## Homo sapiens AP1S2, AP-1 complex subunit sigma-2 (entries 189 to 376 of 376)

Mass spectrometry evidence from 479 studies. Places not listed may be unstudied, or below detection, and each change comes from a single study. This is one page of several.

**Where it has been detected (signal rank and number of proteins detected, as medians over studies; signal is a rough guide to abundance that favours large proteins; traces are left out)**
T47D cells [no. 3700 of 6900 (1 study)]
MEG-01 cells [no. 3800 of 7300 (2 studies, 2900 to 4600)]
Huh7 xenograft tumor (Homo sapiens with Mus musculus) [no. 2900 of 4400 (1 study)]
neural progenitor cells [no. 3800 of 7300 (3 studies, 2700 to 4000)]
HUVEC [no. 3800 of 7500 (4 studies, 3500 to 4500)]
SET-2 cells [no. 3400 of 5900 (1 study)]
differentiated neural progenitor cells [no. 3400 of 5900 (1 study)]
LPS141 cells [no. 3600 of 6600 (1 study)]
KURAMOCHI cells [no. 3200 of 5100 (1 study)]
RS4;11 cells [no. 3400 of 5800 (1 study)]
breast [no. 3900 of 7300 (1 study)]
2-cell embryo [no. 3500 of 6100 (1 study)]
embryoid bodies [no. 4400 of 9500 (1 study)]
A549-ACE2 cells (Homo sapiens with Severe acute respiratory syndrome coronavirus 2) [no. 3300 of 5200 (1 study)]
U-87 MG cells [no. 3900 of 7400 (3 studies, 1400 to 4600)]
articular chondrocytes [no. 3900 of 7200 (1 study)]
HepG2 cells [no. 4100 of 7800 (9 studies, middle half 3300 to 4700)]
telencephalic organoids [no. 3600 of 5900 (1 study)]
KG-1 cells [no. 3600 of 6000 (1 study)]
neurons [no. 3500 of 5800 (1 study)]
fibroblasts (Homo sapiens with human cytomegalovirus) [no. 3800 of 6600 (1 study)]
Calu-3 cells [no. 4000 of 7400 (2 studies, 3900 to 4200)]
LM2 cells [no. 4000 of 7400 (1 study)]
thoracic aorta [no. 3900 of 6800 (1 study)]
U2OS cells [no. 4100 of 7600 (5 studies, 2800 to 4500)]
skin tumor [no. 3800 of 6500 (1 study)]
high-grade glioma [no. 3200 of 4600 (1 study)]
JeKo-1 cells [no. 3500 of 5500 (1 study)]
double-positive cells [no. 3600 of 5800 (1 study)]
dermal lymphatic endothelial cells [no. 3200 of 4600 (1 study)]
lentoid bodies [no. 4400 of 8700 (1 study)]
KG-1a cells [no. 3700 of 6000 (1 study)]
HFFF2 cells (Homo sapiens with Human betaherpesvirus 5) [no. 3900 of 6800 (1 study)]
prefrontal cortex [no. 4400 of 8500 (1 study)]
A549-ACE2 cells [no. 3400 of 5100 (1 study)]
DKFZ-BT40 cells [no. 3600 of 5600 (1 study)]
lung [no. 4500 of 8800 (3 studies, 2300 to 4900)]
MD55A3 cells [no. 4200 of 7700 (1 study)]
ES-2 cells [no. 3300 of 4800 (1 study)]
liver [no. 3700 of 6100 (3 studies, 3400 to 4900)]
iPSC-derived endothelial cells [no. 4000 of 6700 (1 study)]
SIG-M5 cells [no. 3700 of 5800 (1 study)]
PSN1 cells [no. 4600 of 8900 (1 study)]
HaCaT cells [no. 4700 of 9000 (2 studies, 4100 to 5200)]
liver metastasis [no. 4100 of 7000 (1 study)]
Jurkat cells [no. 4300 of 7500 (7 studies, 360 to 5300)]
HL-60 cells [no. 3800 of 5600 (2 studies, 3500 to 4000)]
tumor [no. 4000 of 6200 (1 study)]
colorectal tumor [no. 5000 of 10000 (1 study)]
pancreas [no. 4000 of 6200 (3 studies, 2300 to 4300)]
HT-29 cells [no. 5000 of 9400 (2 studies, 4100 to 5900)]
PL-21 cells [no. 3900 of 5700 (1 study)]
SNU-C5 cells (Homo sapiens with Escherichia coli) [no. 5000 of 9100 (1 study)]
umbilical vein endothelial cells [no. 4100 of 6200 (2 studies, 3900 to 4300)]
UT-7 cells [no. 4000 of 5900 (1 study)]
HFFF2 cells [no. 4300 of 6700 (1 study)]
SK-MEL-147 cells [no. 4700 of 8000 (1 study)]
BJ-5ta cells [no. 4200 of 6400 (1 study)]
Panc-1 cells [no. 4300 of 6600 (3 studies, 2900 to 4400)]
MCF-7 cells [no. 4400 of 6900 (7 studies, 1600 to 5200)]
Mono-Mac-6 cells [no. 4100 of 6000 (1 study)]
DU145 cells [no. 4100 of 6000 (1 study)]
SNU-C5 cells [no. 4700 of 8000 (1 study)]
ovarian tumor [no. 4800 of 8100 (2 studies, 4700 to 5000)]
BT-549 cells [no. 4500 of 7000 (1 study)]
K029A cells [no. 4300 of 6300 (1 study)]
NCI-H1568 cells [no. 4600 of 7200 (1 study)]
THP-1 macrophages (Homo sapiens with Vaccinia virus) [no. 4600 of 7200 (1 study)]
HFFF-TERT fibroblasts [no. 4500 of 6900 (2 studies, 3900 to 5100)]
HFFF-TERT fibroblasts (Homo sapiens with Vaccinia virus) [no. 4500 of 6900 (2 studies, 4000 to 5000)]
cholangiocytes [no. 4800 of 7500 (1 study)]
BLM cells [no. 4900 of 7700 (1 study)]
Caco-2 cells (Homo sapiens with Severe acute respiratory syndrome coronavirus 2) [no. 4800 of 7400 (1 study)]
Caco-2 cells [no. 4800 of 7400 (1 study)]
A549 cells (Homo sapiens with Influenza A virus) [no. 4800 of 7300 (2 studies, 3500 to 6000)]
Ramos cells [no. 4600 of 6800 (1 study)]
MIA PaCa-2 cells [no. 5200 of 8600 (1 study)]
GAMG cells [no. 4900 of 7400 (1 study)]
H441 cells [no. 5100 of 7700 (2 studies, 5100 to 5200)]
SW1463 cells [no. 5500 of 8600 (1 study)]
HT-1080 cells [no. 5400 of 8200 (1 study)]
HFFF-TERT fibroblasts (Homo sapiens with Human betaherpesvirus 5) [no. 5400 of 7800 (1 study)]
NCI-H1975 cells [no. 5500 of 7900 (1 study)]
head and neck squamous cell carcinoma tumor [no. 6000 of 9200 (1 study)]
HCT116 cells [no. 6800 of 11000 (1 study)]
prostate cancer cells [no. 6700 of 9600 (1 study)]
Merkel cell carcinoma xenograft tumor (Homo sapiens with Mus musculus) [no. 7400 of 11000 (1 study)]

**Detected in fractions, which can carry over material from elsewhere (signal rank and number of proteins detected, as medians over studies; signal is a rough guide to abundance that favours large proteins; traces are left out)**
IMR-90 cells, insoluble fraction [no. 1800 of 7300 (1 study)]

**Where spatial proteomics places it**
cytosol [NCI-H1568 cells, iNeurons]
cytosol, including cytoskeleton [HCC827 cells, U251 cells]
endoplasmic reticulum/sarcoplasmic reticulum (UniProt gives Golgi and cytoplasmic vesicle membrane) [iPSC-CMs]

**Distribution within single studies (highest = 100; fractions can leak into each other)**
pleura cancer cell lines 100, thyroid cancer cells 94, skin cancer cell lines 73, central nervous system cancer cell lines 71, down to upper aerodigestive tract cancer cell lines 23
T47D cells 100, HCC1143 cells 56, HCC1419 cells 54, CAL-51 cells 51, down to MCF7 cells 37
SK-MEL-1 cells 100, SH-4 cells 70, RPMI-7951 cells 58, G-361 cells 53, down to SK-MEL-3 cells 47
NALM-16 cells 100, HPB-ALL cells 92, MOLT-14 cells 87, PF-382 cells 80, down to SEM cells 14
SNU-182 cells 100, SNU-387 cells 75, HLF cells 63, PLC/PRF/5 cells 55, down to HuH-6 cells 7
SK-MEL-2 cells 100, SK-MEL-147 cells 62, LPS141 cells 61, BLM cells 52, down to MCF7 cells 13
SW1990 cells 100, HPAC cells 13, MIA PaCa-2 cells 11, PANC-1 cells 7, down to AsPC-1 cells 2
SNU-182 cells 100, SNU-387 cells 74, HLF cells 63, PLC/PRF/5 cells 55, down to Huh-6 cells 7
SK-OV-3 cells 100, IGROV1 cells 59, KURAMOCHI cells 34, ES-2 cells 29, down to CaOV3 cells 28
fractions of neural stem cells: cytosol 100, whole 78, nucleus 32
NOMO-1 cells 100, MOLM-16 cells 66, K562 cells 36

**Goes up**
CR-1-31-B (10 nM, 36 h) vs DMSO — human A375 melanoma cells — 1.9× (n=4)
CR-1-31-B (10 nM, 36 h) vs DMSO — BRAF-inhibitor-resistant human A375R melanoma cells selected with PLX4032 — 1.5× (n=4)
7 days storage vs immediate processing, citrate tube — large extracellular vesicles isolated from blood plasma of healthy adults — 5.7× (n=3)
SARS-CoV-2 infection (24 h) vs mock — human Calu-3 cells — 1.6× (n=3)
hESC-macrophage engraftment vs no macrophages, day 3 — engineered cardiac microtissues from human embryonic stem cell-derived cardiomyocytes and fibroblasts — 2.4× (n=7)
covalent PIN1 inhibitor CL41 vs DMSO — cultured human cells — 1.5× (n=2)
covalent PIN1 inhibitor CL71 vs DMSO — cultured human cells — 1.4× (n=2)
5 µM FRB44 vs untreated — patient-derived GNS166 glioma stem cells cultured as adherent neural stem cell cultures — 1.6× (n=4)
heat shock vs control — crude chromatin fraction of human HEK293 cells — 1.7× (n=3)
HNF4A DNA-binding domain deletion vs wild type, at day 16 — immature hepatocytes (day 16 of differentiation) derived from human embryonic stem cells — 1.5× (n=4)
venetoclax-azacitidine resistant subline vs parental — human HL-60 acute myeloid leukemia cells — 1.7× (n=4)
elesclomol with CuCl2 vs vehicle (DMSO) — human HT-1080 fibrosarcoma cells — 1.6× (n=3)
PHD2 and GSTP1 double knockout vs control — human HT29 colorectal cancer cells — 1.6× (n=3)
day 4 of differentiation vs day 0 iPSCs — human Ff-I01 iPSCs differentiated into hepatocyte-like cells in 2D culture — 1.9× (n=2)
MYLIP knockdown vs non-targeting control — lysosomes isolated by Lyso-IP from human K562 CRISPRi cells (total lysosomal extract) — 1.4× (n=3)
lymphocyte-rich hepatocellular carcinoma vs adjacent normal tissue — formalin-fixed paraffin-embedded liver tissue from patients with hepatocellular carcinoma — 1.7× (n=13)
10 nM R1881 vs ethanol vehicle — human LNCaP cells grown in charcoal-stripped serum medium — 2.6× (n=3)
day 15 of differentiation vs day 0, wild type — human LUHMES cells differentiated towards neurons in culture — 1.9× (n=3)
squamous cell carcinoma vs adenocarcinoma — early-stage non-small cell lung cancer tumours — 1.7× (n=32)
large cell neuroendocrine carcinoma vs adenocarcinoma — early-stage non-small cell lung cancer tumours — 2.6× (n=10)
TGF-β1 (10 days) vs untreated — human MCF10A cells — 1.3× (n=2)
cisplatin-resistant vs cisplatin-sensitive — human MDA-MB-231 triple-negative breast cancer cells — 1.7× (n=3)
formalin-fixed paraffin-embedded vs fresh frozen preservation — WHO grade I meningioma tumour tissue from patients — 1.7× (n=8)
E14 (1 µM, 18 h) vs DMSO — human MM.1S multiple myeloma cells — 1.5× (n=4)
IGF1 supplementation vs none, day 5 of differentiation — primary human myotubes differentiated in culture from skeletal muscle myoblasts in serum-free medium — 3.2× (n=4)
IGF1 supplementation vs none, day 8 of differentiation — primary human myotubes differentiated in culture from skeletal muscle myoblasts in serum-free medium — 4.1× (n=4)
day 10 vs day 1 of differentiation, with IGF1 — primary human myotubes differentiated in culture from skeletal muscle myoblasts in serum-free medium — 2.5× (n=4)
PC3 prostate cancer cells vs benign RWPE-1 cells, both in MEM — human PC3 prostate cancer cells vs human RWPE-1 benign prostate epithelial cells — 3.1× (n=3)
day 3 vs day 0 of neuronal induction, 2D culture — human ReNcell neural stem cells differentiated into neurons — 1.4× (n=2)
day 8 vs day 0 of neuronal induction, 2D culture — human ReNcell neural stem cells differentiated into neurons — 1.8× (n=2)
day 18 vs day 0 of neuronal induction, 2D culture — human ReNcell neural stem cells differentiated into neurons — 1.5× (n=2)
miR-143 mimic vs scrambled control miRNA — primary human retinal endothelial cells — 1.9× (n=4)
differentiated vs undifferentiated, wild type — human SH-SY5Y neuroblastoma cells — 2.1× (n=3)
periprosthetic joint infection vs non-infectious arthroplasty failure — sonicate fluid from arthroplasty components removed at revision surgery from people — 1.6× (n=24)
MZ1-resistant vs parental — human SUM159 breast cancer cells — 1.8× (n=4)
SW620 vs SW480 cells — human SW620 colorectal adenocarcinoma cells vs human SW480 colorectal adenocarcinoma cells — 1.8× (n=3)
PMA-differentiated M0 macrophages vs undifferentiated THP-1 monocytes — PMA-differentiated human THP-1 macrophages vs human THP-1 cells — 1.6× (n=3)
DON plus prostratin vs untreated — human U1 promonocytic cells latently infected with HIV-1 — 1.4× (n=3)

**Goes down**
influenza A virus infection (18 h) vs mock — human A549 cells — 1.6× (n=3)
SARS-CoV-2 infection vs mock — primary human brain astrocytes cultured from healthy cortical tissue — 1.4× (n=3)
HIV-1 and SARS-CoV-2 co-infection vs mock — primary human brain astrocytes cultured from healthy cortical tissue — 1.5× (n=3)
EBV infection (2 days) vs uninfected — primary B cells isolated from human peripheral blood and cultured — 1.6× (n=3)
EBV infection (4 days) vs uninfected — primary B cells isolated from human peripheral blood and cultured — 1.8× (n=3)
EBV infection (7 days) vs uninfected — primary B cells isolated from human peripheral blood and cultured — 1.6× (n=3)
EBV infection (14 days) vs uninfected — primary B cells isolated from human peripheral blood and cultured — 1.6× (n=3)
EBV infection (28 days) vs uninfected — primary B cells isolated from human peripheral blood and cultured — 1.5× (n=3)
conversion into adipocyte-like cells vs non-converted fibroblasts — normal human dermal fibroblasts cultured in vitro — 1.5× (n=6)
30 days of differentiation vs undifferentiated stem cells — human neocortex-derived neuroepithelial stem cell cultures — 3.4× (n=3)
60 days of differentiation vs undifferentiated stem cells — human neocortex-derived neuroepithelial stem cell cultures — 2.7× (n=3)
90 days of differentiation vs undifferentiated stem cells — human neocortex-derived neuroepithelial stem cell cultures — 2.8× (n=3)
120 days of differentiation vs undifferentiated stem cells — human neocortex-derived neuroepithelial stem cell cultures — 1.6× (n=2)
embryoid body differentiation vs undifferentiated stem cells — embryoid bodies differentiated from human HS980 embryonic stem cells vs human HS980 embryonic stem cells — 1.5× (n=3)
neoplastic parenchyma vs histologically healthy acinar parenchyma — microdissected parenchymal regions of pancreas from pancreatic ductal adenocarcinoma patients — 3.2× (n=9)
COX6B1 knockout vs wild type — human HEK293 cells — 1.6× (n=3)
day 20 of HC3X differentiation vs day 0 undifferentiated — human induced pluripotent stem cells undergoing hepatogenic differentiation — 2.2× (n=4)
simvastatin (25 µM, 48 h) vs vehicle control — human HepG2 cells — quantified only in control (n=3, technical repeats)
iPSC 201B7 vs parental dermal fibroblasts — human induced pluripotent stem cells 201B7 vs human dermal fibroblasts HDF1388 in culture — 2.3× (n=3)
day 17 of differentiation vs day 0 — human induced pluripotent stem cells differentiated into keratinocytes in culture — 2.1× (n=5)
day 3 of neuronal differentiation vs undifferentiated iPSCs — human KOLF2.1J iPSCs differentiated into neurons in culture — 1.7× (n=5)
day 5 vs day 0 of doxycycline-induced NGN3 differentiation — human NGN3-inducible iPSC-derived neurons (NGN3m line) differentiated in culture — quantified only in Day 0 (n=3)
day 5 vs day 3 of doxycycline-induced NGN3 differentiation — human NGN3-inducible iPSC-derived neurons (NGN3m line) differentiated in culture — quantified only in Day 3 (n=3)
chronic BRAF-inhibitor resistant vs parental, both DMSO-treated — human K029A melanoma cells — 2.2× (n=3)
MALAT1 knockdown vs negative control — human LM3 hepatocellular carcinoma cells — quantified only in control (n=3)
tamoxifen-resistant (TAMR) vs parental, both serum-starved and unstimulated — human MCF7 breast cancer cells — 5.1× (n=3)
long-term estrogen-deprived (LTED) cells in their own estrogen-free medium vs parental cells in normal medium — human MCF7 breast cancer cells — 1.8× (n=3)
tamoxifen-resistant (TAMR) cells with 4-hydroxytamoxifen vs parental cells in normal medium — human MCF7 breast cancer cells — 2.9× (n=3)
long-term estrogen deprivation vs parental regular medium — human MCF7 breast cancer cells — 1.8× (n=3)
day 59 duct-like organoids vs day 13 pancreatic progenitors — pancreatic cells differentiated in vitro from human embryonic stem cell line HUES8 — 2.2× (n=3)
enlarged cells vs contact-inhibited cells, both in palbociclib for 6 days — human RPE1 cells arrested in G1 with palbociclib — 1.9× (n=3)
rosiglitazone vs DMSO (8 days) — in vitro differentiated human SGBS adipocytes — 1.6× (n=3)
chronic vs acute stimulation at day 8 — in vitro stimulated primary human T cells — 2.7× (n=3)
TBXT-inhibiting DARPin D4 vs control DARPin E3_5, both with non-targeting sgRNA — human UM-Chor1 chordoma cells expressing Cas9 — 1.5× (n=3)
TBXT-inhibiting DARPin D4 vs control DARPin E3_5, both with IGFBP3 knockout — human UM-Chor1 chordoma cells expressing Cas9 — 1.5× (n=3)

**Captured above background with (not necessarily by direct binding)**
EGFP-MAST1 truncation mast27 pull-down vs EGFP alone — GFP-Trap pull-downs from human HEK293 cells overexpressing EGFP-tagged constructs — quantified only in MAST1 trunc 27 (n=3)
EGFP-MAST1 truncation mast116 pull-down vs EGFP alone — GFP-Trap pull-downs from human HEK293 cells overexpressing EGFP-tagged constructs — quantified only in MAST1 trunc 116 (n=3)
EGFP-MAST1 truncation mast168 pull-down vs EGFP alone — GFP-Trap pull-downs from human HEK293 cells overexpressing EGFP-tagged constructs — quantified only in MAST1 trunc 168 (n=3)

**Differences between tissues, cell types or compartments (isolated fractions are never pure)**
immune-enriched vs tumor-enriched cellular neighborhood — archival FFPE triple-negative breast cancer tissue, laser-microdissected cellular neighborhoods — 3.7× higher (n=4)
membrane/organelle fraction vs cytosol, resting cells — Homo sapiens CD4+ T cells — 1.8× lower (n=3)
foreskin fibroblasts vs H9 embryonic stem cells — Homo sapiens — 1.6× lower (n=3)
foreskin fibroblasts vs HS980 embryonic stem cells — Homo sapiens — 1.6× lower (n=3)
nuclear fraction vs cytoplasmic fraction — Homo sapiens HEK293F cells — 1.7× lower (n=4)
hiPS cells vs HEK293 cells, both carrying inducible KRAB-dCas9 — Homo sapiens — 2.2× higher (n=3)
liver sinusoidal endothelial cells vs hepatocytes — Homo sapiens — 8.7× higher (n=3)
nucleus vs whole cell input — human neural stem cells — 2.4× lower (n=4)
nucleus vs cytosol — human neural stem cells — 3.2× lower (n=4)

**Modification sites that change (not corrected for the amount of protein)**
T146 phosphorylation (P56377): okadaic acid vs untreated — human retinal pigment epithelial cells — 1.4× higher (n=3)